Title: TurboID proximity labeling of ER protein TMEM120A in oleic acid-treated human HEK293T cells [1-309 of 619]

TMEM120A is a multi-pass transmembrane protein of the endoplasmic reticulum. Here it was fused to TurboID, an engineered biotin ligase that tags proteins within a few nanometres. The fusion was expressed in HEK293T cells fed oleic acid to drive lipid droplet formation, and biotinylated proteins were captured with streptavidin from ER membrane fractions. The comparison is against cells expressing TurboID fused to a nuclear export signal, which labels cytosolic proteins.

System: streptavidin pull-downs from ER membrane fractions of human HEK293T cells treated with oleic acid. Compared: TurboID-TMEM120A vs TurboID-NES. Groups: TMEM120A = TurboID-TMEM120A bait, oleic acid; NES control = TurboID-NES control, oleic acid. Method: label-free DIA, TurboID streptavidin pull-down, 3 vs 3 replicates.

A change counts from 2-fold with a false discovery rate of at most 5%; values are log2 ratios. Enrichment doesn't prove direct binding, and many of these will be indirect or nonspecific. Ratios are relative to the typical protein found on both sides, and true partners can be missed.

Of 3888 proteins compared, 619 were enriched.

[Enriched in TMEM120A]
- Transmembrane protein 120A (TMEM120A)  +8.2, 3/3 agree, q=0.0004
- Sphingomyelin phosphodiesterase 2 (SMPD2)  +5.4, 3/3 agree, q=0.001
- Endoplasmic reticulum membrane protein complex subunit 7 (EMC7)  +5.2, 3/3 agree, q=0.0004
- Disintegrin and metalloproteinase domain-containing protein 17 (ADAM17)  +4.9, 3/3 agree, q=0.0004
- Guided entry of tail-anchored proteins factor CAMLG (CAMLG)  +4.9, 3/3 agree, q=0.0004
- Thioredoxin-related transmembrane protein 1 (TMX1)  +4.8, 2/2 agree, q=0.0007
- Neuroplastin (NPTN)  +4.7, 2/2 agree, q=0.0005
- Integral membrane protein DGCR2/IDD (DGCR2)  +4.7, 3/3 agree, q=0.0004
- Glutathione hydrolase 7 (GGT7)  +4.6, 2/2 agree, q=0.02
- Frizzled-6 (FZD6)  +4.6, 3/3 agree, q=0.0004
- ER membrane protein complex subunit 8 (EMC8)  +4.6, 3/3 agree, q=0.003
- Monoacylglycerol lipase ABHD2 (ABHD2)  +4.5, 3/3 agree, q=0.0004
- Chloride channel CLIC-like protein 1 (CLCC1)  +4.3, 3/3 agree, q=0.0004
- Ubiquitin-conjugating enzyme E2 J1 (UBE2J1)  +4.2, 3/3 agree, q=0.0005
- Diacylglycerol kinase epsilon (DGKE)  +4.2, 3/3 agree, q=0.004
- Anoctamin-10 (ANO10)  +4.1, 3/3 agree, q=0.0007
- BCL2/adenovirus E1B 19 kDa protein-interacting protein 3 (BNIP3)  +4.1, 3/3 agree, q=0.0005
- Integrin beta-1 (ITGB1)  +4.1, 3/3 agree, q=0.0004
- ER membrane protein complex subunit 2 (EMC2)  +4.1, 3/3 agree, q=0.0006
- Sodium-dependent neutral amino acid transporter B(0)AT2 (SLC6A15)  +4.0, 3/3 agree, q=0.0004
- Epsilon-sarcoglycan (SGCE)  +4.0, 3/3 agree, q=0.0004
- Transmembrane protein 214 (TMEM214)  +4.0, 3/3 agree, q=0.0006
- Sterol O-acyltransferase 1 (SOAT1)  +4.0, 3/3 agree, q=0.0004
- Signal peptidase complex subunit 2 (SPCS2)  +4.0, 2/2 agree, q=0.0005
- Guanine nucleotide-exchange factor SEC12 (PREB)  +3.9, 3/3 agree, q=0.0005
- Cyclic AMP-dependent transcription factor ATF-6 alpha (ATF6)  +3.9, 3/3 agree, q=0.0005
- Protein FAM177A1 (FAM177A1)  +3.8, 3/3 agree, q=0.002
- Glycerol-3-phosphate acyltransferase 4 (GPAT4)  +3.8, 3/3 agree, q=0.008
- Transmembrane protein 161B (TMEM161B)  +3.8, 2/2 agree, q=0.0006
- 1-acyl-sn-glycerol-3-phosphate acyltransferase alpha (AGPAT1)  +3.8, 3/3 agree, q=0.0004
- Testis-expressed protein 264 (TEX264)  +3.7, 3/3 agree, q=0.005
- CD99 antigen (CD99)  +3.7, 2/2 agree, q=0.02
- UBX domain-containing protein 4 (UBXN4)  +3.7, 3/3 agree, q=0.0008
- Palmitoyltransferase ZDHHC3 (ZDHHC3)  +3.7, 3/3 agree, q=0.0008
- DnaJ homolog subfamily C member 1 (DNAJC1)  +3.6, 3/3 agree, q=0.0006
- Ubiquitin carboxyl-terminal hydrolase 33 (USP33)  +3.6, 3/3 agree, q=0.0004
- Atlastin-1 (ATL1)  +3.6, 3/3 agree, q=0.0007
- Acetyl-coenzyme A transporter 1 (SLC33A1)  +3.6, 3/3 agree, q=0.0005
- Tripartite motif-containing protein 59 (TRIM59)  +3.6, 3/3 agree, q=0.0009
- Protein FAM234B (FAM234B)  +3.6, 3/3 agree, q=0.0004
- Homocysteine-responsive endoplasmic reticulum-resident ubiquitin-like domain member 1 protein (HERPUD1)  +3.6, 3/3 agree, q=0.001
- Torsin-1A-interacting protein 2 (TOR1AIP2)  +3.6, 3/3 agree, q=0.0004
- Renin receptor (ATP6AP2)  +3.6, 3/3 agree, q=0.0004
- Glutamate receptor ionotropic, delta-1 (GRID1)  +3.6, 3/3 agree, q=0.001
- Nucleoporin NUP35 (NUP35)  +3.5, 3/3 agree, q=0.04
- Membrane-associated tyrosine- and threonine-specific cdc2-inhibitory kinase (PKMYT1)  +3.5, 3/3 agree, q=0.0006
- Vesicle-trafficking protein SEC22b (SEC22B)  +3.5, 3/3 agree, q=0.004
- Inhibitor of nuclear factor kappa-B kinase-interacting protein (IKBIP)  +3.5, 3/3 agree, q=0.0004
- Cytoskeleton-associated protein 4 (CKAP4)  +3.5, 3/3 agree, q=0.0006
- Amyloid-beta precursor protein (APP)  +3.5, 3/3 agree, q=0.0009
- Translocation protein SEC62 (SEC62)  +3.5, 3/3 agree, q=0.0005
- Cell surface glycoprotein MUC18 (MCAM)  +3.5, 3/3 agree, q=0.0004
- Discoidin domain-containing receptor 2 (DDR2)  +3.5, 3/3 agree, q=0.0006
- Leucine-rich repeats and immunoglobulin-like domains protein 2 (LRIG2)  +3.5, 2/2 agree, q=0.0006
- Amyloid beta precursor like protein 2 (APLP2)  +3.5, 3/3 agree, q=0.002
- Transducin beta-like protein 2 (TBL2)  +3.5, 3/3 agree, q=0.0004
- Protein LYRIC (MTDH)  +3.5, 3/3 agree, q=0.0005
- Membrane-bound acylglycerophosphatidylinositol O-acyltransferase MBOAT7 (MBOAT7)  +3.5, 3/3 agree, q=0.01
- Junctophilin-1 (JPH1)  +3.5, 3/3 agree, q=0.002
- Phospholipid transfer protein C2CD2L (C2CD2L)  +3.5, 3/3 agree, q=0.001
- Protein jagunal homolog 1 (JAGN1)  +3.4, 3/3 agree, q=0.005
- F-box/LRR-repeat protein 20 (FBXL20)  +3.4, 3/3 agree, q=0.0004
- Cell growth regulator with RING finger domain protein 1 (CGRRF1)  +3.4, 3/3 agree, q=0.0004
- Furin (FURIN)  +3.4, 3/3 agree, q=0.0004
- DnaJ homolog subfamily C member 14 (DNAJC14)  +3.4, 3/3 agree, q=0.0004
- Fibronectin type-III domain-containing protein 3A (FNDC3A)  +3.4, 3/3 agree, q=0.0009
- ER membrane protein complex subunit 4 (EMC4)  +3.4, 3/3 agree, q=0.01
- Vesicle transport protein SEC20 (BNIP1)  +3.4, 3/3 agree, q=0.003
- Non-lysosomal glucosylceramidase (GBA2)  +3.3, 3/3 agree, q=0.0006
- Vacuolar ATPase assembly integral membrane protein VMA21 (VMA21)  +3.3, 3/3 agree, q=0.03
- LysM and putative peptidoglycan-binding domain-containing protein 4 (LYSMD4)  +3.3, 3/3 agree, q=0.0009
- Ubiquitin carboxyl-terminal hydrolase 20 (USP20)  +3.3, 2/2 agree, q=0.0006
- Protein smoothened (SMO)  +3.3, 3/3 agree, q=0.0004
- Endoplasmic reticulum junction formation protein lunapark (LNPK)  +3.3, 3/3 agree, q=0.02
- ORM1-like protein 2 (ORMDL2)  +3.3, 3/3 agree, q=0.0009
- Dol-P-Man:Man(5)GlcNAc(2)-PP-Dol alpha-1,3-mannosyltransferase (ALG3)  +3.3, 3/3 agree, q=0.0005
- Protein ERGIC-53 (LMAN1)  +3.3, 3/3 agree, q=0.002
- PAT complex subunit CCDC47 (CCDC47)  +3.3, 3/3 agree, q=0.009
- Protein O-linked-mannose beta-1,2-N-acetylglucosaminyltransferase 1 (POMGNT1)  +3.3, 2/2 agree, q=0.007
- Membrane-associated progesterone receptor component 2 (PGRMC2)  +3.3, 2/2 agree, q=0.008
- NADH dehydrogenase [ubiquinone] 1 beta subcomplex subunit 8, mitochondrial (NDUFB8)  +3.2, 3/3 agree, q=0.003
- Receptor expression-enhancing protein 5 (REEP5)  +3.2, 3/3 agree, q=0.0004
- Transmembrane protein 209 (TMEM209)  +3.2, 3/3 agree, q=0.001
- Neuropilin and tolloid-like protein 2 (NETO2)  +3.2, 3/3 agree, q=0.0006
- Uroplakin-3b-like protein 1 (UPK3BL1/UPK3BL2)  +3.2, 2/2 agree, q=0.0009
- Disintegrin and metalloproteinase domain-containing protein 9 (ADAM9)  +3.2, 3/3 agree, q=0.0004
- Heme oxygenase 2 (HMOX2)  +3.2, 3/3 agree, q=0.001
- Transmembrane anterior posterior transformation protein 1 homolog (TAPT1)  +3.2, 2/2 agree, q=0.004
- Proton-coupled zinc antiporter SLC30A9, mitochondrial (SLC30A9)  +3.2, 3/3 agree, q=0.0004
- Heme oxygenase 1 (HMOX1)  +3.2, 3/3 agree, q=0.0005
- Disintegrin and metalloproteinase domain-containing protein 15 (ADAM15)  +3.2, 3/3 agree, q=0.0009
- Scavenger receptor class F member 2 (SCARF2)  +3.2, 3/3 agree, q=0.0007
- Stearoyl-CoA desaturase 5 (SCD5)  +3.1, 3/3 agree, q=0.001
- B-cell receptor-associated protein 31 (BCAP31)  +3.1, 3/3 agree, q=0.0008
- Protein RER1 (RER1)  +3.1, 3/3 agree, q=0.0008
- Oxysterol-binding protein-related protein 5 (OSBPL5)  +3.1, 3/3 agree, q=0.002
- GRAM domain-containing protein 4 (GRAMD4)  +3.1, 3/3 agree, q=0.001
- ER membrane protein complex subunit 6 (EMC6)  +3.1, 3/3 agree, q=0.01
- Nucleoporin NUP42 (NUP42)  +3.1, 3/3 agree, q=0.0009
- Semaphorin-4C (SEMA4C)  +3.1, 3/3 agree, q=0.0009
- Protein transport protein Sec61 subunit beta (SEC61B)  +3.1, 3/3 agree, q=0.002
- Choline/ethanolamine transporter FLVCR1 (FLVCR1)  +3.1, 3/3 agree, q=0.0005
- Ankyrin repeat and LEM domain-containing protein 2 (ANKLE2)  +3.1, 3/3 agree, q=0.002
- Dehydrogenase/reductase SDR family member 13 (DHRS13)  +3.1, 3/3 agree, q=0.0005
- Store-operated calcium entry-associated regulatory factor (SARAF)  +3.1, 3/3 agree, q=0.001
- V-type proton ATPase 116 kDa subunit a 2 (ATP6V0A2)  +3.1, 3/3 agree, q=0.0006
- Inner nuclear membrane protein Man1 (LEMD3)  +3.1, 3/3 agree, q=0.004
- Syntaxin-18 (STX18)  +3.1, 3/3 agree, q=0.001
- Torsin-1A-interacting protein 1 (TOR1AIP1)  +3.1, 3/3 agree, q=0.002
- Low-density lipoprotein receptor-related protein 5 (LRP5)  +3.1, 3/3 agree, q=0.0007
- Selenoprotein S (SELENOS)  +3.1, 3/3 agree, q=0.002
- Vesicle transport through interaction with t-SNAREs homolog 1B (VTI1B)  +3.1, 3/3 agree, q=0.0005
- Inactive rhomboid protein 2 (RHBDF2)  +3.0, 3/3 agree, q=0.0006
- Sterol regulatory element-binding protein cleavage-activating protein (SCAP)  +3.0, 3/3 agree, q=0.0006
- Integral membrane protein GPR180 (GPR180)  +3.0, 3/3 agree, q=0.0009
- Acid-sensing ion channel 1 (ASIC1)  +3.0, 3/3 agree, q=0.009
- Vitamin K-dependent gamma-carboxylase (GGCX)  +3.0, 3/3 agree, q=0.0009
- Vang-like protein 2 (VANGL2)  +3.0, 3/3 agree, q=0.0005
- Calcineurin B homologous protein 1 (CHP1)  +3.0, 3/3 agree, q=0.0009
- Man(5)GlcNAc(2)-PP-dolichol translocation protein RFT1 (RFT1)  +2.9, 2/2 agree, q=0.002
- MARCKS-related protein (MARCKSL1)  +2.9, 3/3 agree, q=0.001
- Inositol 1,4,5-trisphosphate receptor-interacting protein (ITPRIP)  +2.9, 2/2 agree, q=0.006
- NADH dehydrogenase [ubiquinone] 1 alpha subcomplex assembly factor 2 (NDUFAF2)  +2.9, 3/3 agree, q=0.003
- PRA1 family protein 2 (PRAF2)  +2.9, 3/3 agree, q=0.001
- Low-density lipoprotein receptor-related protein 6 (LRP6)  +2.9, 3/3 agree, q=0.0005
- Protrudin (ZFYVE27)  +2.9, 3/3 agree, q=0.001
- Phospholipid-transporting ATPase ABCA7 (ABCA7)  +2.9, 2/2 agree, q=0.005
- Semaphorin-4F (SEMA4F)  +2.9, 3/3 agree, q=0.0008
- E3 ubiquitin-protein ligase RNF5 (RNF5)  +2.9, 3/3 agree, q=0.0005
- Large neutral amino acids transporter small subunit 3 (SLC43A1)  +2.8, 2/2 agree, q=0.0007
- Dyslexia-associated protein KIAA0319-like protein (KIAA0319L)  +2.8, 3/3 agree, q=0.001
- Sulfate transporter (SLC26A2)  +2.8, 3/3 agree, q=0.0005
- Solute carrier family 35 member E1 (SLC35E1)  +2.8, 3/3 agree, q=0.0005
- Signal peptide peptidase (HM13)  +2.8, 3/3 agree, q=0.002
- SUN domain-containing ossification factor (SUCO)  +2.8, 3/3 agree, q=0.003
- Ubiquitin carboxyl-terminal hydrolase 12 (USP12)  +2.8, 2/2 agree, q=0.02
- Transmembrane protein 201 (TMEM201)  +2.8, 3/3 agree, q=0.002
- Golgi apparatus protein 1 (GLG1)  +2.8, 3/3 agree, q=0.0004
- Signal peptidase complex subunit 3 (SPCS3)  +2.8, 2/2 agree, q=0.01
- Very-long-chain (3R)-3-hydroxyacyl-CoA dehydratase 1 (HACD1)  +2.8, 3/3 agree, q=0.001
- Cyclic AMP-dependent transcription factor ATF-6 beta (ATF6B)  +2.8, 3/3 agree, q=0.0009
- Uncharacterized protein KIAA2013 (KIAA2013)  +2.8, 2/2 agree, q=0.002
- Guanine nucleotide exchange factor C9orf72 (C9orf72)  +2.7, 3/3 agree, q=0.0006
- Lysophosphatidylcholine acyltransferase 2 (LPCAT2)  +2.7, 3/3 agree, q=0.002
- Protein C1orf43 (C1orf43)  +2.7, 2/2 agree, q=0.05
- Protein Aster-C (GRAMD1C)  +2.7, 3/3 agree, q=0.0009
- All-trans-retinol 13,14-reductase (RETSAT)  +2.7, 3/3 agree, q=0.002
- Palmitoyltransferase ZDHHC7 (ZDHHC7)  +2.7, 3/3 agree, q=0.007
- HLA class I histocompatibility antigen, alpha chain E (HLA-E)  +2.7, 3/3 agree, q=0.0005
- [F-actin]-monooxygenase MICAL2 (MICAL2)  +2.7, 3/3 agree, q=0.002
- Consortin (CNST)  +2.7, 2/2 agree, q=0.003
- Eukaryotic translation initiation factor 2-alpha kinase 3 (EIF2AK3)  +2.7, 3/3 agree, q=0.003
- Endothelin-converting enzyme 1 (ECE1)  +2.7, 3/3 agree, q=0.002
- DnaJ homolog subfamily C member 16 (DNAJC16)  +2.7, 3/3 agree, q=0.01
- Macoilin (MACO1)  +2.7, 3/3 agree, q=0.002
- Integrin beta-5 (ITGB5)  +2.7, 3/3 agree, q=0.002
- E3 ubiquitin-protein ligase TRIM13 (TRIM13)  +2.7, 3/3 agree, q=0.01
- NADPH--cytochrome P450 reductase (POR)  +2.7, 3/3 agree, q=0.007
- HLA class I histocompatibility antigen, C alpha chain (HLA-C)  +2.7, 3/3 agree, q=0.0009
- Ras-related protein Rab-8A (RAB8A)  +2.6, 3/3 agree, q=0.01
- Very long chain fatty acid elongase 4 (ELOVL4)  +2.6, 3/3 agree, q=0.02
- X-box-binding protein 1 (XBP1)  +2.6, 2/2 agree, q=0.01
- Transmembrane protein 245 (TMEM245)  +2.6, 3/3 agree, q=0.001
- Motile sperm domain-containing protein 1 (MOSPD1)  +2.6, 3/3 agree, q=0.002
- Nesprin-3 (SYNE3)  +2.6, 3/3 agree, q=0.0005
- Sec1 family domain-containing protein 1 (SCFD1)  +2.6, 3/3 agree, q=0.004
- Antigen peptide transporter 1 (TAP1)  +2.6, 2/2 agree, q=0.008
- Transmembrane protein 39A (TMEM39A)  +2.6, 3/3 agree, q=0.008
- Calmegin (CLGN)  +2.6, 2/2 agree, q=0.03
- Vezatin (VEZT)  +2.6, 3/3 agree, q=0.0006
- Stromal interaction molecule 2 (STIM2)  +2.6, 3/3 agree, q=0.004
- Vesicle transport protein USE1 (USE1)  +2.6, 3/3 agree, q=0.0009
- Protein mono-ADP-ribosyltransferase PARP16 (PARP16)  +2.6, 3/3 agree, q=0.02
- Matrix-remodeling-associated protein 7 (MXRA7)  +2.5, 3/3 agree, q=0.002
- Adhesion G protein-coupled receptor A3 (ADGRA3)  +2.5, 3/3 agree, q=0.0009
- Transmembrane protein 39B (TMEM39B)  +2.5, 3/3 agree, q=0.0008
- B-cell receptor-associated protein 29 (BCAP29)  +2.5, 3/3 agree, q=0.004
- Golgi SNAP receptor complex member 1 (GOSR1)  +2.5, 3/3 agree, q=0.04
- RUS family member 1 (RUSF1)  +2.5, 3/3 agree, q=0.004
- Endoplasmic reticulum-Golgi intermediate compartment protein 3 (ERGIC3)  +2.5, 3/3 agree, q=0.001
- Apolipoprotein L2 (APOL2)  +2.5, 3/3 agree, q=0.0006
- Amyloid beta precursor protein binding family B member 2 (APBB2)  +2.5, 3/3 agree, q=0.001
- Equilibrative nucleoside transporter 2 (SLC29A2)  +2.5, 3/3 agree, q=0.002
- CAAX prenyl protease 1 homolog (ZMPSTE24)  +2.5, 3/3 agree, q=0.0008
- Metal cation symporter ZIP14 (SLC39A14)  +2.5, 3/3 agree, q=0.0007
- Transforming acidic coiled-coil-containing protein 1 (TACC1)  +2.5, 3/3 agree, q=0.003
- Putative lipid scramblase CLPTM1 (CLPTM1)  +2.5, 3/3 agree, q=0.0006
- Lysophosphatidylserine lipase ABHD12 (ABHD12)  +2.5, 3/3 agree, q=0.008
- Lysophosphatidylcholine acyltransferase 1 (LPCAT1)  +2.5, 3/3 agree, q=0.002
- Soluble calcium-activated nucleotidase 1 (CANT1)  +2.4, 2/2 agree, q=0.003
- Integrin alpha-6 (ITGA6)  +2.4, 3/3 agree, q=0.002
- Lamin-B2 (LMNB2)  +2.4, 3/3 agree, q=0.004
- Golgin subfamily A member 5 (GOLGA5)  +2.4, 3/3 agree, q=0.002
- DnaJ homolog subfamily C member 18 (DNAJC18)  +2.4, 3/3 agree, q=0.0006
- Oxysterol-binding protein-related protein 6 (OSBPL6)  +2.4, 3/3 agree, q=0.002
- DnaJ homolog subfamily B member 14 (DNAJB14)  +2.4, 3/3 agree, q=0.0007
- Lysosomal cobalamin transporter ABCD4 (ABCD4)  +2.4, 3/3 agree, q=0.0004
- Endosome/lysosome-associated apoptosis and autophagy regulator family member 2 (ELAPOR2)  +2.4, 3/3 agree, q=0.002
- Large subunit GTPase 1 homolog (LSG1)  +2.4, 3/3 agree, q=0.006
- Acyl-CoA-binding domain-containing protein 5 (ACBD5)  +2.4, 3/3 agree, q=0.01
- Syntaxin-8 (STX8)  +2.4, 2/2 agree, q=0.01
- Probable N-acetyltransferase 14 (NAT14)  +2.4, 2/2 agree, q=0.01
- Synaptosomal-associated protein 29 (SNAP29)  +2.4, 3/3 agree, q=0.002
- Cell surface hyaluronidase CEMIP2 (CEMIP2)  +2.4, 3/3 agree, q=0.002
- Vesicle-associated membrane protein 3 (VAMP3)  +2.4, 3/3 agree, q=0.004
- Guanine nucleotide exchange protein SMCR8 (SMCR8)  +2.4, 3/3 agree, q=0.003
- E3 ubiquitin-protein ligase RNF26 (RNF26)  +2.4, 3/3 agree, q=0.002
- Squalene monooxygenase (SQLE)  +2.4, 3/3 agree, q=0.004
- ER membrane protein complex subunit 1 (EMC1)  +2.4, 3/3 agree, q=0.04
- Protein ELFN1 (ELFN1)  +2.4, 2/2 agree, q=0.01
- Nuclear envelope integral membrane protein 2 (NEMP2)  +2.4, 3/3 agree, q=0.03
- DnaJ homolog subfamily B member 12 (DNAJB12)  +2.4, 3/3 agree, q=0.002
- Thioredoxin-related transmembrane protein 4 (TMX4)  +2.4, 2/2 agree, q=0.005
- Protocadherin-9 (PCDH9)  +2.4, 2/2 agree, q=0.005
- Neogenin (NEO1)  +2.3, 3/3 agree, q=0.001
- Myoferlin (MYOF)  +2.3, 3/3 agree, q=0.01
- DENN domain-containing protein 4B (DENND4B)  +2.3, 2/2 agree, q=0.01
- Long-chain fatty acid transport protein 4 (SLC27A4)  +2.3, 3/3 agree, q=0.004
- Cationic amino acid transporter 3 (SLC7A3)  +2.3, 3/3 agree, q=0.02
- CDK5 regulatory subunit-associated protein 3 (CDK5RAP3)  +2.3, 3/3 agree, q=0.002
- SUN domain-containing protein 1 (SUN1)  +2.3, 3/3 agree, q=0.0008
- Syntaxin-10 (STX10)  +2.3, 2/2 agree, q=0.02
- Trimeric intracellular cation channel type B (TMEM38B)  +2.3, 3/3 agree, q=0.006
- Voltage-gated potassium channel regulatory subunit KCNG1 (KCNG1)  +2.3, 3/3 agree, q=0.003
- Lipid droplet-regulating VLDL assembly factor AUP1 (AUP1)  +2.3, 3/3 agree, q=0.01
- Transmembrane protein 237 (TMEM237)  +2.3, 3/3 agree, q=0.002
- Plexin-A3 (PLXNA3)  +2.3, 3/3 agree, q=0.002
- Prolow-density lipoprotein receptor-related protein 1 (LRP1)  +2.3, 3/3 agree, q=0.0009
- Cationic amino acid transporter 2 (SLC7A2)  +2.3, 2/2 agree, q=0.01
- Tetratricopeptide repeat protein 17 (TTC17)  +2.3, 3/3 agree, q=0.004
- Mitochondrial dynamics protein MIEF1 (MIEF1)  +2.3, 3/3 agree, q=0.002
- Protein ARV1 (ARV1)  +2.3, 2/2 agree, q=0.01
- Tyrosine-protein phosphatase non-receptor type 2 (PTPN2)  +2.3, 3/3 agree, q=0.01
- Calcium-transporting ATPase type 2C member 1 (ATP2C1)  +2.3, 3/3 agree, q=0.004
- NF-X1-type zinc finger protein NFXL1 (NFXL1)  +2.3, 3/3 agree, q=0.002
- Ceramide synthase 5 (CERS5)  +2.3, 3/3 agree, q=0.04
- NADH-cytochrome b5 reductase 1 (CYB5R1)  +2.3, 2/2 agree, q=0.001
- Myelin protein zero-like protein 1 (MPZL1)  +2.3, 2/2 agree, q=0.003
- Extracellular matrix organizing protein FRAS1 (FRAS1)  +2.3, 3/3 agree, q=0.003
- Ubiquitin-conjugating enzyme E2 G2 (UBE2G2)  +2.3, 2/2 agree, q=0.01
- Synapse-associated protein 1 (SYAP1)  +2.3, 3/3 agree, q=0.004
- Protein Aster-B (GRAMD1B)  +2.3, 3/3 agree, q=0.004
- Protein FAM114A2 (FAM114A2)  +2.3, 3/3 agree, q=0.0007
- Wolframin (WFS1)  +2.2, 3/3 agree, q=0.001
- Threonylcarbamoyladenosine tRNA methylthiotransferase (CDKAL1)  +2.2, 3/3 agree, q=0.01
- Bcl-2-like protein 11 (BCL2L11)  +2.2, 2/2 agree, q=0.005
- Lamin-B1 (LMNB1)  +2.2, 3/3 agree, q=0.003
- BOS complex subunit NCLN (NCLN)  +2.2, 3/3 agree, q=0.001
- Membrane-bound glycerophospholipid O-acyltransferase 2 (MBOAT2)  +2.2, 3/3 agree, q=0.001
- Kinectin (KTN1)  +2.2, 3/3 agree, q=0.003
- Chitobiosyldiphosphodolichol beta-mannosyltransferase (ALG1)  +2.2, 3/3 agree, q=0.001
- Volume-regulated anion channel subunit LRRC8C (LRRC8C)  +2.2, 3/3 agree, q=0.002
- Adenosine 3'-phospho 5'-phosphosulfate transporter 1 (SLC35B2)  +2.2, 3/3 agree, q=0.0006
- Vesicle-associated membrane protein-associated protein B/C (VAPB)  +2.2, 3/3 agree, q=0.02
- Nuclear envelope pore membrane protein POM 121C (POM121C)  +2.2, 3/3 agree, q=0.004
- GPI ethanolamine phosphate transferase 3, catalytic subunit (PIGO)  +2.2, 3/3 agree, q=0.003
- Leukemia inhibitory factor receptor (LIFR)  +2.2, 3/3 agree, q=0.002
- Leucine-rich repeats and immunoglobulin-like domains protein 3 (LRIG3)  +2.2, 2/2 agree, q=0.002
- Transmembrane protein 106B (TMEM106B)  +2.2, 3/3 agree, q=0.001
- Cell cycle control protein 50A (TMEM30A)  +2.2, 3/3 agree, q=0.02
- Adenylate cyclase type 3 (ADCY3)  +2.2, 2/2 agree, q=0.002
- 1-acyl-sn-glycerol-3-phosphate acyltransferase gamma (AGPAT3)  +2.2, 3/3 agree, q=0.0006
- High affinity cationic amino acid transporter 1 (SLC7A1)  +2.2, 3/3 agree, q=0.0009
- WD repeat-containing protein 41 (WDR41)  +2.2, 2/2 agree, q=0.003
- G2/mitotic-specific cyclin-B2 (CCNB2)  +2.2, 3/3 agree, q=0.001
- 1-acyl-sn-glycerol-3-phosphate acyltransferase beta (AGPAT2)  +2.2, 3/3 agree, q=0.004
- Metal transporter CNNM4 (CNNM4)  +2.2, 3/3 agree, q=0.003
- Antigen peptide transporter 2 (TAP2)  +2.1, 2/2 agree, q=0.008
- Oxysterol-binding protein-related protein 8 (OSBPL8)  +2.1, 3/3 agree, q=0.02
- Leucyl-cystinyl aminopeptidase (LNPEP)  +2.1, 3/3 agree, q=0.001
- Ubiquitin carboxyl-terminal hydrolase 19 (USP19)  +2.1, 3/3 agree, q=0.004
- Sterol regulatory element-binding protein 2 (SREBF2)  +2.1, 3/3 agree, q=0.001
- 1-acyl-sn-glycerol-3-phosphate acyltransferase delta (AGPAT4)  +2.1, 2/2 agree, q=0.003
- ATP-binding cassette sub-family D member 1 (ABCD1)  +2.1, 2/2 agree, q=0.01
- Polycystin-2 (PKD2)  +2.1, 3/3 agree, q=0.002
- Protein YIF1A (YIF1A)  +2.1, 3/3 agree, q=0.003
- Aspartate beta-hydroxylase domain-containing protein 2 (ASPHD2)  +2.1, 3/3 agree, q=0.001
- Oxysterol-binding protein-related protein 3 (OSBPL3)  +2.1, 3/3 agree, q=0.04
- Epidermal growth factor receptor (EGFR)  +2.1, 3/3 agree, q=0.0009
- Mitochondrial inner membrane protein OXA1L (OXA1L)  +2.1, 2/2 agree, q=0.002
- Tumor protein p53-inducible protein 11 (TP53I11)  +2.1, 3/3 agree, q=0.03
- Potassium channel subfamily T member 2 (KCNT2)  +2.1, 3/3 agree, q=0.001
- Plakophilin-1 (PKP1)  +2.1, 2/2 agree, q=0.007
- Lipase maturation factor 2 (LMF2)  +2.1, 3/3 agree, q=0.05
- Interferon alpha/beta receptor 1 (IFNAR1)  +2.1, 2/2 agree, q=0.05
- Dolichyldiphosphatase 1 (DOLPP1)  +2.1, 3/3 agree, q=0.007
- Sentrin-specific protease 1 (SENP1)  +2.1, 3/3 agree, q=0.001
- Serine/threonine-protein kinase TAO2 (TAOK2)  +2.1, 3/3 agree, q=0.003
- Lipid scramblase CLPTM1L (CLPTM1L)  +2.1, 2/2 agree, q=0.003
- Activin receptor type-2B (ACVR2B)  +2.1, 3/3 agree, q=0.001
- Phosphatidylinositol N-acetylglucosaminyltransferase subunit A (PIGA)  +2.1, 2/2 agree, q=0.01
- BSD domain-containing protein 1 (BSDC1)  +2.0, 3/3 agree, q=0.02
- Attractin (ATRN)  +2.0, 3/3 agree, q=0.03
- Endoplasmic reticulum transmembrane helix translocase (ATP13A1)  +2.0, 3/3 agree, q=0.003
- Ras-related protein Rab-18 (RAB18)  +2.0, 3/3 agree, q=0.01
- Neurogenic locus notch homolog protein 1 (NOTCH1)  +2.0, 3/3 agree, q=0.002
- VWFA and cache domain-containing protein 1 (CACHD1)  +2.0, 3/3 agree, q=0.003
- Sterol regulatory element-binding protein 1 (SREBF1)  +2.0, 3/3 agree, q=0.003
- Phosphatidylinositol N-acetylglucosaminyltransferase subunit H (PIGH)  +2.0, 2/2 agree, q=0.02

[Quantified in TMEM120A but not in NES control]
- Voltage-gated monoatomic cation channel TMEM109 (TMEM109)  3/3 replicates
- Adiponectin receptor protein 1 (ADIPOR1)  3/3 replicates
- Transmembrane channel-like protein 7 (TMC7)  3/3 replicates
- Proton-transporting V-type ATPase complex assembly regulator TMEM9 (TMEM9)  3/3 replicates
- ER membrane protein complex subunit 5 (MMGT1)  3/3 replicates
- Disintegrin and metalloproteinase domain-containing protein 19 (ADAM19)  3/3 replicates
- DnaJ homolog subfamily C member 30, mitochondrial (DNAJC30)  3/3 replicates
- Piezo-type mechanosensitive ion channel component 1 (PIEZO1)  3/3 replicates
- Anoctamin-8 (ANO8)  3/3 replicates
- Beta-1,4-galactosyltransferase 7 (B4GALT7)  3/3 replicates

Much of the enriched set is ER membrane proteins: ER membrane complex subunits (EMC2, EMC5/MMGT1, EMC7, EMC8), lipid-metabolizing enzymes such as GPAT4, SOAT1, DGKE and ABHD2, and the signal peptidase subunit SPCS2. Because the control ligase is cytosolic, some enrichment reflects shared ER membrane location rather than direct contact with TMEM120A. The bait itself tops the list because it is overexpressed and labels itself.